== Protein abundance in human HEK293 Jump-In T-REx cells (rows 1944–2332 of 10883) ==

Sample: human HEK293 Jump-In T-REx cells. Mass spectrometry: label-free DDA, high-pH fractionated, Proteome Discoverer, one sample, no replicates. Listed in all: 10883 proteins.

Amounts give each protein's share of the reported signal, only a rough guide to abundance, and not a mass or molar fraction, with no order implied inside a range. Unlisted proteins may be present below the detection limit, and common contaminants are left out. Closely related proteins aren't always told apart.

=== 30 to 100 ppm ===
AACS
AAK1
ABCB10
ABHD10
ABLIM1
ABRAXAS2
ACAD9
ACOT9
ADI1
AHCTF1
AKAP1
AKAP8
ALDH2
ALKBH5
ANAPC1
ANK3
ANKFY1
ANKRD17
AP1G1
AP1M1
AP2A2
ARFGAP1
ARHGAP17
ARMT1
ASMTL
ASPSCR1
ATP1B1
ATP5ME
ATP6V1E1
ATR
ATRIP
AURKB
BCAS3
BCAT2
BLM
BRD4
BUB1B
BZW2
CA8
CADM1
CAMK1
CAMSAP1
CAPZA2
CARM1
CARMIL1
CARS2
CASP3
CASP7
CAVIN1
CC2D1B
CCDC88A
CDK12
CENPV
CEP43
CHMP5
CIAO1
CIP2A
CLCC1
CLTB
CMIP
CMTR1
COASY
COPS7A
COQ8A
COX5B
CPNE1
CRIP2
CRKL
CRLF3
CTBP1
CTDP1
CTSB
CUTC
CXADR
CYFIP1
DCTN3
DDX49
DGKZ
DHCR7
DHX38
DIABLO
DIMT1
DNAJA3
DNAJC1
DNAJC10
DNAJC3
DPP9
DUS3L
DUSP3
ECHDC1
ECI1
EDC3
EDRF1
EEF1E1
EEFSEC
EFHD2
EIF2AK4
ELOA
ELP3
EP400
EPS15
EPS15L1
ERBIN
ETFDH
EXOC2
EXOSC2
EXOSC4
EXOSC6
EXOSC7
EXOSC9
FAF1
FAM114A2
FANCD2
FDXR
FIP1L1
FKBP15
FNDC3B
GAK
GALNT2
GCFC2
GGCT
GLUL
GLYR1
GNAI2
GNAI3
GNE
GNL3L
GNPDA1
GPD1L
GSTM3
GTF2F1
GTF2F2
GYG1
GYS1
HABP2
HACL1
HEATR3
HEBP2
HECTD3
HERC1
HERC4
HIP1
HMBS
HMOX2
HOOK1
IDH3G
IGBP1
ILK
ILVBL
INA
INTS3
IQGAP3
IRF2BP1
IST1
JPT1
KIF1A
KIF21A
KLC4
KMT2A
KRI1
LARS2
LEO1
LRP1
LRSAM1
LRWD1
LSS
LYPLA2
MAD1L1
MAD2L1
MALT1
MAP2K1
MAP2K7
MAPK9
MCM3AP
MELK
METTL16
MFN2
MGA
MICAL3
MICALL1
MON2
MPP7
MPRIP
MRPL11
MRPL13
MRPL17
MRPL47
MRPS12
MRPS17
MRPS2
MRPS31
MRPS34
MTAP
MTTP
MYCBP2
MYEF2
MYO5A
MYO5B
NAA35
NAGK
NCAM1
NCAPD3
NCAPG2
NCOA5
NCSTN
NDC1
NDRG3
NDUFA12
NDUFA13
NDUFAF2
NDUFAF4
NDUFB9
NELFA
NELFB
NEMF
NFS1
NFXL1
NIP7
NLE1
NME2
NOL8
NOP53
NT5C3B
NT5DC2
NUCKS1
ORC2
ORC3
ORC4
OSBP
OXA1L
PACSIN3
PALD1
PANK4
PARG
PATL1
PAXBP1
PBK
PCF11
PCK2
PDHX
PDXK
PHIP
PIH1D1
PITHD1
PKN1
PLCB3
PLCG1
PLEKHA5
PLOD3
PML
PMVK
POFUT1
POGLUT3
POGZ
PPA2
PPAN
PPFIA1
PPIL4
PPM1A
PPM1F
PPP1CA
PPP1CC
PPP2R1B
PPP4C
PREB
PRKCI
PRPF31
PRPF39
PRPS2
PSMD10
PTPN13
PTPRF
PWP1
PWP2
QKI
QNG1
QRICH1
QSOX2
RAB1B
RAB27B
RAB2A
RAB9A
RACGAP1
RAP1B
RASA1
RBM12B
RBM5
RELA
REPS1
RFC1
RIMOC1
RNMT
RPL26
RPLP1
RPP30
RPRD1A
RPRD2
RRP15
RRP9
RSU1
RTCA
SACS
SCAF11
SCLY
SCO2
SCRN1
SDF4
SGPL1
SLC27A4
SLTM
SMAP1
SMARCB1
SMARCE1
SMG1
SNRPE
SNX12
SNX27
SPCS1
SPECC1L
SQOR
SQSTM1
SSU72
STIM1
STRN3
SWAP70
TACC3
TACO1
TANC1
TBC1D17
TBK1
TCF20
TELO2
TFIP11
THOC3
THOC7
TM9SF2
TMA7
TMED7
TMED9
TMEM109
TMT1A
TMTC3
TNKS1BP1
TNS1
TOMM22
TOR1AIP2
TP53BP2
TPD52
TPX2
TRAPPC3
TRIM33
TRIO
TRUB1
TSC2
TSPAN3
TTC19
TTC27
TTK
TUBGCP3
TWF2
TXNDC17
UBE2R2
UBE2V1
UBE3C
UBE4A
UFC1
UPF2
USP1
USP47
UTP4
VAMP7
VCPIP1
VPS13A
VPS29
WASF2
WDR11
WDR26
WDR62
WIZ
WRNIP1
ZCCHC3
ZCCHC8
ZMPSTE24
ZNF428
ZNF600
ZNF622
ZPR1
ZRANB2
ZSWIM9